## Mfn1 (Mitofusin-1), Mus musculus

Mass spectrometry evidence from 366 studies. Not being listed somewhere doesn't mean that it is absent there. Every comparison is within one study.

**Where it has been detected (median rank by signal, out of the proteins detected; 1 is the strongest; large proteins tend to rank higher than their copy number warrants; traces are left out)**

diaphragm [rank 520 of 6100 (1 study)]
colon epithelium (Mus musculus with Citrobacter rodentium) [rank 750 of 6300 (1 study)]
left atrium [rank 790 of 5300 (2 studies, 660 to 910)]
right atrium [rank 810 of 5500 (2 studies, 720 to 900)]
cardiomyocytes [rank 470 of 1800 (3 studies, 400 to 590)]
right ventricle [rank 810 of 4800 (4 studies, 630 to 980)]
left ventricle [rank 870 of 4700 (6 studies, 490 to 1100)]
heart left ventricle [rank 680 of 2900 (7 studies, 290 to 1100)]
cortical astrocytes [rank 1100 of 6500 (1 study)]
heart [rank 930 of 3700 (31 studies, middle half 730 to 1200)]
hepatocytes [rank 1300 of 6600 (3 studies, 1200 to 2300)]
KP-1 cells [rank 1100 of 3600 (1 study)]
full-grown oocytes [rank 1200 of 3800 (2 studies, 950 to 1400)]
colon epithelial cells [rank 1500 of 5800 (4 studies, 1100 to 1800)]
MH22a cells [rank 1600 of 6300 (1 study)]
cortex [rank 1500 of 5400 (2 studies, 930 to 2000)]
oocytes [rank 1200 of 3600 (5 studies, 160 to 1300)]
KPK cells [rank 1200 of 3700 (1 study)]
blastocyst [rank 1500 of 5100 (2 studies)]
mini-oocytes [rank 1600 of 6000 (1 study)]
forebrain [rank 1900 of 7600 (1 study)]
heart infarct border zone [rank 1200 of 2900 (1 study)]
soleus muscle [rank 1600 of 4800 (5 studies, 830 to 1600)]
ML-1 cells [rank 2000 of 7000 (1 study)]
skeletal muscle fibers [rank 1000 of 1800 (1 study)]
embryo head [rank 2100 of 7400 (1 study)]
N9 microglia [rank 2000 of 6300 (1 study)]
tibialis anterior muscle [rank 1400 of 3000 (1 study)]
spermatocytes [rank 2100 of 7000 (1 study)]
MIN6 cells [rank 2300 of 8300 (1 study)]
quadriceps muscle [rank 1800 of 4700 (2 studies, 1500 to 2000)]
muscle stem cells [rank 2200 of 6900 (1 study)]
dorsal root ganglion [rank 2500 of 8800 (2 studies, 1400 to 3500)]
triceps brachii muscle [rank 1200 of 2000 (1 study)]
cardiac outflow tract [rank 2100 of 6200 (1 study)]
fetal liver HSPCs [rank 1700 of 3800 (1 study)]
colon (Mus musculus with Citrobacter rodentium) [rank 2000 of 4700 (1 study)]
NSC-34 cells [rank 2300 of 6300 (1 study)]
E0771 cells [rank 2300 of 6000 (1 study)]
colon [rank 2600 of 7500 (5 studies, 1500 to 4200)]
adipose tissue [rank 2400 of 6500 (1 study)]
gastrocnemius muscle [rank 1800 of 3800 (4 studies, 1700 to 2300)]
astrocytes [rank 2500 of 6800 (2 studies, 2200 to 2800)]
spermatogonia [rank 2300 of 5900 (2 studies, 1900 to 2800)]
fibroblasts [rank 2500 of 6400 (2 studies, 2300 to 2700)]
embryo [rank 2300 of 5400 (2 studies, 1600 to 3000)]
1-cell embryo [rank 1500 of 2500 (1 study)]
somites [rank 2700 of 7500 (1 study)]
anterior presomitic mesoderm [rank 2700 of 7500 (1 study)]
morula [rank 2100 of 4300 (2 studies, 2000 to 2200)]
gastric epithelial cells [rank 2100 of 4400 (1 study)]
late 1-cell embryo [rank 2300 of 5200 (2 studies, 1800 to 2800)]
muscle [rank 1900 of 3500 (2 studies, 1400 to 2400)]
liver [rank 2300 of 5300 (62 studies, middle half 1900 to 2800)]
MII oocytes [rank 2300 of 5200 (2 studies, 1700 to 2900)]
Y1 cells [rank 1900 of 3400 (1 study)]
kidney glomerulus [rank 3100 of 8800 (1 study)]
intestinal epithelial cells [rank 2800 of 7300 (1 study)]
2-cell embryo [rank 1500 of 2200 (1 study)]
subcutaneous adipose tissue [rank 3100 of 8700 (1 study)]
brown adipose tissue [rank 2300 of 4700 (8 studies, middle half 1800 to 2600)]
visceral adipose tissue [rank 3100 of 8700 (1 study)]
late 2-cell embryo [rank 2400 of 5200 (2 studies, 2000 to 2900)]
paw skin [rank 2800 of 6900 (2 studies, 1800 to 3900)]
spleen [rank 3100 of 8100 (7 studies, 2000 to 5400)]
skeletal muscle [rank 2100 of 3800 (8 studies, middle half 850 to 2200)]
blood progenitor cells [rank 3200 of 8300 (1 study)]
retina [rank 3000 of 7300 (3 studies, 1700 to 3400)]
spinal cord stem cell cultures [rank 2400 of 4900 (1 study)]
round spermatids [rank 2700 of 6100 (2 studies, 2200 to 3200)]
embryonic fibroblasts [rank 2900 of 6700 (15 studies, middle half 2600 to 3500)]
liver endothelial cells [rank 2300 of 4100 (1 study)]
B16-F10 cells [rank 3100 of 7400 (1 study)]
posterior presomitic mesoderm [rank 3100 of 7400 (1 study)]
NIH-3T3 cells [rank 3000 of 6800 (3 studies, 2000 to 4400)]
spinal cord macrophages [rank 3300 of 8400 (1 study)]
glomerulus [rank 2400 of 4200 (3 studies, 2300 to 3600)]
large intestine [rank 3100 of 7300 (1 study)]
hepatoma cells [rank 3400 of 8600 (1 study)]
testis [rank 3000 of 6600 (6 studies, 2100 to 3900)]
intestine [rank 3300 of 8000 (1 study)]
kidney [rank 2800 of 5800 (19 studies, middle half 2000 to 3200)]
small intestine epithelium [rank 2400 of 4200 (2 studies, 2400 to 2500)]
GT1-7 cells [rank 2400 of 4200 (1 study)]
embryonic stem cells [rank 2700 of 5100 (18 studies, middle half 2500 to 3100)]
glomeruli [rank 3800 of 9700 (1 study)]
thalamus [rank 3600 of 8800 (1 study)]
brain [rank 3200 of 6800 (18 studies, middle half 2800 to 3700)]
primary neurons [rank 3800 of 9200 (1 study)]
kidney tubules [rank 3100 of 6100 (2 studies, 3000 to 3100)]
MEF cells [rank 2800 of 5100 (1 study)]
C2C12 cells [rank 3400 of 7200 (1 study)]
brain endothelial cells [rank 3000 of 5500 (3 studies, 2800 to 3100)]
bone marrow [rank 3500 of 7600 (2 studies, 2300 to 4700)]
hippocampus [rank 2900 of 5300 (9 studies, middle half 2200 to 3500)]
stomach [rank 3500 of 7700 (3 studies, 2400 to 4400)]
gastruloids [rank 2900 of 5000 (1 study)]
liver-recruited macrophages [rank 2800 of 4600 (1 study)]
cortical neurons [rank 3400 of 6900 (3 studies, 2900 to 5000)]
muscle-tendon junction [rank 2400 of 3400 (1 study)]
pancreas [rank 3500 of 7400 (2 studies, 3400 to 3700)]
ovary [rank 3400 of 6900 (2 studies, 2900 to 4000)]
distal colon [rank 3200 of 6000 (1 study)]
tendon [rank 2500 of 3600 (1 study)]
primary myoblasts [rank 2700 of 4100 (1 study)]
thoracic aorta [rank 3800 of 7900 (1 study)]
Paneth cells (Mus musculus with Salmonella enterica) [rank 2900 of 4600 (1 study)]
bone marrow-derived macrophages [rank 3600 of 7000 (2 studies, 3500 to 3700)]
gonadal adipose tissue [rank 3500 of 6400 (1 study)]
lung [rank 3500 of 6600 (11 studies, middle half 3100 to 3700)]
proximal colon [rank 3400 of 5900 (1 study)]
cerebellum [rank 3600 of 6700 (4 studies, 2200 to 4100)]
Paneth cells [rank 3000 of 4600 (1 study)]
mIMCD-3 cells [rank 3100 of 5100 (2 studies)]
striatum [rank 3900 of 7800 (3 studies, 2400 to 4400)]
naive CD4+ T cells [rank 3000 of 4500 (1 study)]
head [rank 3400 of 5800 (1 study)]
ileum [rank 3500 of 6100 (1 study)]
pancreatic epithelial cells [rank 3300 of 5400 (1 study)]
Ba/F3 cells [rank 3400 of 5700 (1 study)]
B16 cells [rank 3400 of 5600 (1 study)]
small intestine [rank 3500 of 6000 (2 studies, 2500 to 4500)]
activated CD4+ T cells [rank 3100 of 4600 (2 studies)]
liver sinusoidal endothelial cells [rank 3700 of 6500 (1 study)]
IMG microglial cells [rank 4000 of 7700 (2 studies, 3600 to 4500)]
lung tumor [rank 3500 of 5500 (1 study)]
CD8+ T cells [rank 4100 of 7700 (5 studies, 3000 to 5500)]
bEnd.3 cells [rank 3500 of 5600 (1 study)]
neocortex [rank 3400 of 5100 (1 study)]
pancreatic cancer cells [rank 4000 of 7100 (1 study)]
skin fibroblasts [rank 3500 of 5400 (1 study)]
Neuro-2a cells [rank 4100 of 7200 (2 studies, 3000 to 5200)]
microglia [rank 4100 of 7200 (4 studies, 3000 to 5200)]
pancreatic islets [rank 4500 of 8500 (2 studies, 3700 to 5200)]
preosteoclasts [rank 3600 of 5600 (1 study)]
lung fibroblasts [rank 4200 of 7100 (1 study)]
hematopoietic progenitor cells [rank 4100 of 6600 (1 study)]
activated B cells [rank 4400 of 7800 (2 studies, 4000 to 4800)]
podocytes [rank 4300 of 7400 (1 study)]
small cell lung cancer cells [rank 3900 of 5700 (1 study)]
gonadal white adipocytes [rank 4500 of 7600 (1 study)]
cytotoxic T cells [rank 4200 of 6600 (1 study)]
bone marrow inflammatory monocytes [rank 4200 of 6700 (1 study)]
MutuDC cells [rank 4200 of 6400 (1 study)]
mast cells [rank 4300 of 6600 (1 study)]
lymph node T cells [rank 4400 of 7000 (1 study)]
pluripotent stem cells [rank 4500 of 7000 (1 study)]
hippocampal neurons [rank 4600 of 7300 (2 studies, 4500 to 4600)]
tenocytes [rank 4200 of 6200 (1 study)]
Th2 cells [rank 4600 of 7200 (1 study)]
T cells [rank 4500 of 6800 (2 studies, 4000 to 5000)]
thymus [rank 4900 of 7900 (2 studies, 4500 to 5200)]
subcutaneous white adipose tissue [rank 4600 of 7100 (2 studies, 4000 to 5200)]
splenic red pulp macrophages [rank 4400 of 6400 (1 study)]
peritoneal macrophages [rank 4600 of 6800 (1 study)]
CD4+ T cells [rank 4700 of 7100 (3 studies, 4100 to 4800)]
B cells [rank 4700 of 7000 (2 studies, 4400 to 5100)]
BV-2 cells [rank 5200 of 8100 (1 study)]
Hepa 1-6 cells [rank 5200 of 7800 (1 study)]

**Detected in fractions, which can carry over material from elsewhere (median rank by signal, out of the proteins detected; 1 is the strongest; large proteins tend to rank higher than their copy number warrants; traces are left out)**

heart, integral membranes [rank 100 of 1100 (1 study)]
heart, decellularized extracellular matrix [rank 280 of 2600 (1 study)]
heart, membranes [rank 410 of 3800 (2 studies, 320 to 490)]
heart, mitochondria [rank 340 of 1700 (5 studies, 280 to 510)]
heart left ventricle, soluble fraction [rank 710 of 3800 (1 study)]
brown adipose tissue, mitochondria [rank 970 of 4300 (1 study)]
hippocampus, synaptosomes [rank 1400 of 8100 (1 study)]
cerebral cortex, synaptosomes [rank 1400 of 8100 (1 study)]
gastrocnemius muscle, soluble fraction [rank 1200 of 4300 (1 study)]
striatum, synaptosomes [rank 1900 of 7800 (1 study)]
cerebral cortex, synaptoneurosomes [rank 2200 of 8600 (1 study)]
bone marrow, membranes [rank 2400 of 8900 (1 study)]

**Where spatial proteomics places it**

mitochondrion [cortical neurons, primary neurons, liver, E14TG2a cells]

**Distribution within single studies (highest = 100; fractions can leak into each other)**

kidney 100, spleen 10, lung 10, thymus 7
heart 100, bone marrow 48, stomach 45, spleen 39, down to subcutaneous white adipose tissue 23
dorsal spinal cord 100, dorsal root ganglion 34, paw skin 25, sciatic nerve 4

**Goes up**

primary B cells from mouse lymph nodes | activated vs naive | 1.6-fold (n=3)
cytoplasmic fraction of bone marrow cells from INR leukemic mice co-cultured with bone marrow endothelial cells | Compound 27 Elovl1 inhibitor (5 days) vs vehicle | 1.9-fold (n=3)
primary CD4+ T cells from mice transduced with an empty vector | CD3/CD28 activation for 24 h vs non-stimulated, empty vector | 2-fold (n=4)
primary CD4+ T cells from mice transduced with an empty vector | CD3/CD28 activation for 48 h vs non-stimulated, empty vector | 2.6-fold (n=4)
mouse embryonic fibroblasts and early iPSC colonies during reprogramming with Yamanaka factors | CYLD-deficient vs wild-type, day 4 of reprogramming | 1.9-fold (n=3)
46C mouse embryonic stem cells | 2i + LIF medium vs serum + LIF medium | 2-fold (n=2)
oocytes isolated from mouse ovaries | postnatal day 15 vs day 10 | 1.6-fold (n=6)
cultured NG2-positive pericytes from mouse skin | siRNA knockdown vs negative control siRNA | 1.5-fold (n=3)
subcutaneous white adipose tissue of male C57BL/6J mice | cold (5 °C) vs thermoneutral (30 °C), 3 weeks | 1.7-fold (n=5)
murine T cells | hypoxia vs normoxia, wild type | 2.1-fold (n=4)

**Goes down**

B cells purified from lymph nodes of adult C57BL/6 mice | anti-IgM + anti-CD40 + IL-4 (40 h) vs naive | 1.6-fold (n=3)
crude mitochondrial fraction from brown adipose tissue of adult mice | cold (6 °C) for 3 days vs thermoneutrality (30 °C) | quantified only in thermoneutral (n=3)
brown adipose tissue of adult mice | germline Ucp1 knockout vs wild type | 1.4-fold (n=8)
mouse embryonic stem cells (E14TG2a) differentiated towards epiblast-like cells | 48 h of epiblast-like cell induction vs untreated | 1.5-fold (n=4)
mouse embryonic stem cells (E14TG2a) differentiated towards epiblast-like cells | 72 h of epiblast-like cell induction vs untreated | 1.7-fold (n=4)
mouse E14Tg2a embryonic stem cells | serum/LIF steady state vs 2iL ground state | 1.6-fold (n=3)
gastrocnemius muscle of adult male mice | muscle-specific Taz knockout vs wild type, both on high-fat diet with fish oil | 1.6-fold (n=4)
ultrapure mitochondria isolated from hearts of 17-week-old mice | Ssbp1 knockout vs control | 1.8-fold (n=5)
heart tissue of mice | heterozygous Chchd10 mutant knock-in vs wild type | 1.8-fold (n=4)
heart of young mice | cardiac-specific Cox10 knockout vs wild type | 1.8-fold (n=5)
Percoll-purified mitochondria from hearts of mice | Tfam knockout vs control | 1.8-fold (n=2)
Percoll-purified mitochondria from hearts of mice | Mterf4 knockout vs control | 2-fold (n=4)
Percoll-purified mitochondria from hearts of mice | Lrpprc knockout vs control | 3.5-fold (n=3)
Percoll-purified mitochondria from hearts of mice | Twnk knockout vs control | 4-fold (n=3)
Percoll-purified mitochondria from hearts of mice | Lrpprc knockout vs control at 7 weeks of age | 1.8-fold (n=4)
hearts of mice | Rbm20-R636Q homozygous (DCM) vs wild type, both given PBS | 1.6-fold (n=4)
NP-40 soluble fraction of left ventricles of 14-17 week old mice | Rbm20 P635L knock-in vs wild type | 1.8-fold (n=6)
NP-40 soluble fraction of left ventricles of 14-17 week old mice | Rbm20 R636Q knock-in vs wild type | 1.9-fold (n=6)
mouse Hepa1-6 hepatoma cells | 6-AN/Cys@ZIF-8 (24 h) vs untreated | 1.7-fold (n=4)
immortalized bone-marrow-derived macrophages from mice | Pam3CSK4 priming then transfected lipid IVa vs untreated | quantified only in Untreated (n=3)
mini-gut organoids grown from mouse Lgr5+ intestinal stem cells in Matrigel | differentiated enterocyte-like state (Wnt inhibition with IWP-2) vs crypt-like state (Wnt stimulation with CHIR99021) | 1.6-fold (n=3)
mini-gut organoids grown in Matrigel from mouse Lgr5+ intestinal stem cells | differentiated (Wnt inhibition, IWP-2) vs crypt-like (Wnt stimulation, CHIR99021) | 1.7-fold (n=3)
kidney of adult mice | unilateral ureteral obstruction vs sham operation | 1.7-fold (n=5)
liver tissue of adult male C57BL/6N mice on a chow diet | IMT vs vehicle, both on a chow diet | 1.6-fold (n=3)
liver of adult male C57BL/6J mice | high-fat diet alternating with ketogenic diet vs high-fat diet alone | 1.8-fold (n=2)
mouse macrophages in culture | Neisseria OMVs (50 µg/mL, 24 h) vs PBS | 2-fold (n=3)
macrophages differentiated in culture from mouse Hoxb8 progenitors with M-CSF | LPS (100 ng/ml, 24 h) vs untrained | 1.9-fold (n=4)
cultured primary mouse mast cells | IgE and IL-4 vs untreated | 1.5-fold (n=4)
oocyte-like cells (mini-oocytes) induced in culture from mouse embryonic stem cells vs fully grown oocytes collected from ovaries of mice | 4F mini-oocytes (day 21) vs in vivo fully grown oocytes | 2.2-fold (n=3)
oocyte-like cells (mini-oocytes) induced in culture from mouse embryonic stem cells vs fully grown oocytes collected from ovaries of mice | 8F mini-oocytes (day 21) vs in vivo fully grown oocytes | 2.1-fold (n=3)
right ventricle of mice | Pkp2 conditional knockout vs control | 1.5-fold (n=5)
sorted male germ cells from mouse testis | round spermatids vs late diplotene spermatocytes | 1.6-fold (n=3)

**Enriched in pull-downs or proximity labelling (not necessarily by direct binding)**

streptavidin pull-downs of biotinylated proteins from mouse cortical neurons | PSD95 turboID vs cytosolic turboID | 2.1-fold (n=2)

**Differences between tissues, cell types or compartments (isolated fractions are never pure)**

Mus musculus | brain capillary fraction vs whole brain lysate | 1.7-fold higher (n=4)
Mus musculus | dorsal spinal cord vs dorsal root ganglia | 2.9-fold higher (n=6)
Mus musculus mitochondria | heart vs skeletal muscle mitochondria, fed | 4-fold higher (n=5)
Mus musculus | kidney vs brain | 1.5-fold higher (n=2)
Mus musculus nuclear extract | kidney vs liver, ZT4 | 1.7-fold lower (n=3)
Mus musculus | liver vs brain | 1.5-fold higher (n=2)
Mus musculus | lung vs kidney | 11-fold lower (n=3)
Mus musculus nuclear extract | lung vs liver, ZT7 | 2.2-fold lower (n=3)